**Arabidopsis thaliana At5g20655, Vacuolar membrane protease**

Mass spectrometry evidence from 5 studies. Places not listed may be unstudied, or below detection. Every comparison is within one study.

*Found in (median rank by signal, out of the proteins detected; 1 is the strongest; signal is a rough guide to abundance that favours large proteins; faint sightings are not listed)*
• seed [rank 2800 of 7800 (1 study)]
• seedling [rank 3000 of 5300 (2 studies, 2400 to 3500)]

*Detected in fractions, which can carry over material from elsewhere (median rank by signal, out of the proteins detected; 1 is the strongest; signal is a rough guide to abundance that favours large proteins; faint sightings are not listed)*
• seed, polysomes [rank 1100 of 5300 (1 study)]

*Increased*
• seeds of Arabidopsis thaliana accession Cvi-0 vs seeds of Arabidopsis thaliana accession Col-0 | Cvi-0 vs Col-0, imbibed seeds, monosomal fraction | 4.6× (n=3)
• seeds of Arabidopsis thaliana accession Cvi-0 vs seeds of Arabidopsis thaliana accession Col-0 | Cvi-0 vs Col-0, imbibed seeds, polysomal fraction | 2× (n=3)
• whole Arabidopsis thaliana plants | var1-1 mutant vs wild type, under cold stress at 12 °C | 2× (n=3)

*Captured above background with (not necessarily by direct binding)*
• streptavidin pull-downs from roots of Arabidopsis thaliana seedlings fed biotin | CASP1-TurboID vs cytosolic TurboID | 38× (n=3)
• streptavidin pull-downs from roots of Arabidopsis thaliana seedlings fed biotin | CASP1-TurboID vs plasma membrane TurboID (SYP122) | quantified only in CASP1-TurboID (n=3)